BRO1 domain and CAAX motif containing (BROX), Equus caballus

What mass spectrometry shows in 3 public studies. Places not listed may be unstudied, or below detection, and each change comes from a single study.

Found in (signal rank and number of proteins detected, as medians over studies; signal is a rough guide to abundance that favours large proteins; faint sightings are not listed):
- superficial digital flexor tendon; rank 1600 of 4600 (1 study)
- deep digital flexor tendon; rank 1600 of 3900 (1 study)
- common digital extensor tendon; rank 1600 of 3800 (1 study)
- myofibroblasts; rank 1600 of 3200 (1 study)
- left atrium; rank 2700 of 4500 (1 study)
- right ventricle; rank 2700 of 4600 (1 study)
- right atrium; rank 2900 of 4800 (1 study)
- left ventricle; rank 2800 of 4500 (1 study)